# Zea mays LOC100277526 Protein LHCP TRANSLOCATION DEFECT

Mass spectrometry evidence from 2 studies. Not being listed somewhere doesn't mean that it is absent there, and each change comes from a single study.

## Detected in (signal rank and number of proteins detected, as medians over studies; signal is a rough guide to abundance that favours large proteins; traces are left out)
  leaf (Zea mays with Bipolaris maydis) | #370 of 680 (1 study)

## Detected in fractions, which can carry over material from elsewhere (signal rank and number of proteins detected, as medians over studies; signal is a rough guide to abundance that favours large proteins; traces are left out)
  leaf, depleted of abundant proteins | #330 of 2100 (1 study)

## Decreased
  RuBisCO-depleted leaf extracts of maize inbred B73 | drought (10 days) vs well-watered, in inbred B73 | 1.7x (n=3)